# Anionic polar metabolites of human IMR90 fibroblasts exposed to exosomes from mouse fibroblasts expressing a non-secreted CtBP2 mutant

CtBP2 is an NADH-binding transcriptional corepressor that the study proposes is secreted in exosomes to spread a metabolic signal between cells. Mouse embryonic fibroblasts with a knock-in HA-tagged CtBP2 mutant that lacks its metabolite-sensing pocket produce exosomes that carry no CtBP2. Human IMR90 fibroblasts were exposed to these exosomes for 1.5 days, and their anionic metabolites were measured by capillary electrophoresis–mass spectrometry in negative ion mode, as the control arm for treatment with CtBP2-containing exosomes.

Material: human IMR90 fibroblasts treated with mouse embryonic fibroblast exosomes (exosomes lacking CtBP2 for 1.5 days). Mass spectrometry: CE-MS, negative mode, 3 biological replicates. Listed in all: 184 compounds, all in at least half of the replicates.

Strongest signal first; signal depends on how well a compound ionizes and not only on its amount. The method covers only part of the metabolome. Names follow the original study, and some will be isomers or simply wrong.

ATP; Lactic acid; UDP-N-acetylgalactosamine; Citric acid; UTP; Malic acid; GTP; UDP-glucose; ADP; CTP.
NAD+; Fructose 1,6-bisphosphate; UDP-glucuronic acid; UMP; 2,3-Bisphosphoglyceric acid; UDP; Glycerol 3-phosphate; Glucuronolactone; dTDP-glucose; cis-Aconitic acid.
Isocitric acid; GDP; Phosphoethanolamine; Threonic acid; 2-Oxohexanoic acid; Glucose 6-phosphate; Gluconic acid; 2-Oxoglutaric acid; CMP-N-acetylneuraminic acid; AMP.
NADPH; Fumaric acid; CDP; Lauric acid; 2-Hydroxyglutaric acid; ADP-glucose; Glucose 1-phosphate; Phytic acid; N-Acetylneuraminic acid; Dihydroxyacetone phosphate.
NADP+; N-Acetylaspartic acid; Succinic acid; 3-Phosphoglyceric acid; CoA; 6-Phosphogluconic acid; N-Acetylglucosamine 1-phosphate; myo-Inositol 1-phosphate; Sedoheptulose 7-phosphate; Myristic acid.
N-Acetylalanine; Cysteinesulfinic acid; N-Acetyltaurine; 3-Hydroxy-3-methylglutaric acid; Nonanoic acid; N-Acetylmethionine; GDP-glucose; GMP; Fructose 6-phosphate; myo-Inositol 2-phosphate.
Decanoic acid; N-Acetylglutamic acid; Phosphoenolpyruvic acid; CMP; Sorbitol 6-phosphate; APS; dTTP; FAD; 3-Hydroxybutyric acid; O-Succinylhomoserine.
N-Acetylthreonine; Ribulose 5-phosphate; O-Phosphoserine; 2-Oxoisovaleric acid; PRPP; N-Lactoylphenylalanine; 3',5'-ADP; N-Acetylglucosamine 6-phosphate; 2-Hydroxyisovaleric acid; Hydroxyphenyllactic acid.
4-Methylpentanoic acid; Uric acid; Sulfotyrosine; 4-Hydroxyphenylacetaldehyde; dCTP; Ribulose 1,5-bisphosphate; Octanoic acid; 2-Phosphoglyceric acid; p-Cresol sulfate; Valeric acid.
dATP; CDP-choline; Mucic acid; N-Carbamoylaspartic acid; 3-Methoxy-4-hydroxyphenylglycol; 3-Phenylpropionic acid; Diadenosine tetraphosphate; ADP-ribose; Methylsuccinic acid; Glyceric acid.
Azelaic acid; Heptanoic acid; Glycerol 2-phosphate; Isethionic acid; Benzoic acid; Glycolic acid; IMP; N-Acetylcysteine; 4-Oxovaleric acid; N-Acetylglutamine.
N-Formylmethionine; Isobutyric acid; Thiamine pyrophosphate; FA 13:0; Myristoleic acid; Glucuronic acid; Undecanoic acid; N-Acetylasparagine; cAMP; N-Acetylaspartylglutamic acid.
Isobutyrylglycine; Mevalonic acid; Glucaric acid; dUMP; Suberic acid; 2-Hydroxypyridine; Phenaceturic acid; 4-Oxohexanoic acid; 2-(Hydroxymethyl)benzoic acid; Iminodiacetic acid.
HMG-CoA; Phenol sulfate; Tartaric acid; Cysteic acid; 2-Deoxyribonic acid; dTDP; AICAR; 3'-AMP; 2-Hydroxy-3-methylvaleric acid; N-Formylglycine.
2-Ethylhydracrylic acid; Ribose 5-phosphate; 5-Hydroxymethyluracil; Arabinonic acid; Hexanoylglycine; Retinoic acid; 4-Hydroxybenzenesulfonic acid; Pantoic acid; Farnesyl pyrophosphate; N-Propionylalanine.
Salicylic acid; Homocysteic acid; dCDP; N-Acetyltyrosine; 3-Hydroxydecanoic acid; Undecanedioic acid; FMN; 3-Methyladipic acid; Sebacic acid; 3'-UMP.
Phenylpyruvic acid; Orotidine; Capryloylglycine; 3-Hydroxyoctanoic acid; Glyceraldehyde 3-phosphate; Orotic acid; 5-Hydroxypentanoic acid; dADP; Phosphoglycolic acid; Indoxyl sulfate.
Ascorbic acid 2-glucoside; Dihydroorotic acid; 3-Hydroxyhexanoic acid; N-Acetylgalactosamine 4-sulfate; Deamido-NAD+; dTMP; Xanthosine; Maltobionic acid; Phenylpropionylglycine; Indole-3-carboxylic acid.
Dodecanedioic acid; N-Formylanthranilic acid; 2-Deoxyribose 1-phosphate; Deoxyxylulose 5-phosphate.

ATP dominates, and the other nucleoside triphosphates (UTP, GTP, CTP) also rank high, as expected in actively growing cells. Lactate and the TCA intermediates citrate and malate are prominent. Nucleotide sugars such as UDP-N-acetylgalactosamine, UDP-glucose and UDP-glucuronic acid are abundant; fibroblasts use these to glycosylate proteins and to build extracellular matrix.